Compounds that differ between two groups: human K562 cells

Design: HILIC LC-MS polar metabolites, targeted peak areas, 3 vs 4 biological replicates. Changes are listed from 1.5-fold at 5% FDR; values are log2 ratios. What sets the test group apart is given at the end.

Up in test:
dUMP: +5.6, 3/3 agree; Phosphoethanolamine: +5.3, 3/3 agree; Glycineamide ribonucleotide: +3.8, 3/3 agree; Ribose 1-phosphate: +2.8, 3/3 agree; Creatine: +2.3, 3/3 agree; Phosphocreatine: +1.9, 3/3 agree; N-Acetylaspartic acid: +1.9, 3/3 agree; Glycerol 3-phosphate: +1.6, 3/3 agree; NADH: +1.5, 3/3 agree; Betaine: +1.3, 3/3 agree; AICAR: +1.3, 3/3 agree; Alanine: +1.0, 3/3 agree; NADPH: +1.0, 3/3 agree; Aspartic acid: +0.9, 3/3 agree; myo-Inositol: +0.9, 3/3 agree; CAR 5:0: +0.9, 3/3 agree; Ornithine: +0.9, 3/3 agree; Sarcosine: +0.9, 3/3 agree; FAD: +0.9, 3/3 agree; Glyceric acid: +0.8, 3/3 agree.
Glycine: +0.8, 3/3 agree; 2-Hydroxyglutaric acid: +0.7, 3/3 agree; Acetoacetic acid or 2-Oxobutyric acid: +0.7, 3/3 agree; Mannose or Glucose: +0.7, 3/3 agree; Fructose 1,6-bisphosphate: +0.6, 3/3 agree.

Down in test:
Phosphocholine: -2.7, 3/3 agree; N-Acetylserine: -2.4, 3/3 agree; CAR 4:0: -2.4, 3/3 agree; 6-Phosphogluconic acid: -2.1, 3/3 agree; N-Acetylglutamine: -1.6, 3/3 agree; dATP: -1.4, 3/3 agree; 3-Methyl-2-oxopentanoic acid: -1.1, 3/3 agree; 5'-Methylthioadenosine: -1.1, 3/3 agree; Lactic acid: -1.1, 3/3 agree; ATP: -1.0, 3/3 agree; CDP: -1.0, 3/3 agree; CAR 3:0: -0.9, 3/3 agree; CTP: -0.9, 3/3 agree; CAR 2:0: -0.9, 3/3 agree; Glycerophosphocholine: -0.8, 3/3 agree; S-Adenosylmethionine: -0.7, 3/3 agree.
GTP: -0.7, 3/3 agree; Acetyl-CoA: -0.6, 3/3 agree.

What differed: 100 nM folic acid for 8 days vs 2,000 nM folic acid. Human K562 erythroleukaemia cells were grown for eight days in 100 nM folic acid and compared with cells kept for the same time in 2,000 nM folic acid, with all cultures harvested on the same day. Folate-dependent one-carbon metabolism supplies formyl groups for de novo purine synthesis and methylene groups for making thymidylate from dUMP. The study links prolonged mild folate depletion to erythroid differentiation of these cells.

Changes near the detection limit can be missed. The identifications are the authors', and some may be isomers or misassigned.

dUMP and GAR remain strongly raised, reflecting blocked thymidylate and purine synthesis, while ATP, dATP, GTP and CTP are lower. Phosphoethanolamine rises about 40-fold as phosphocholine falls. Creatine and phosphocreatine are also higher.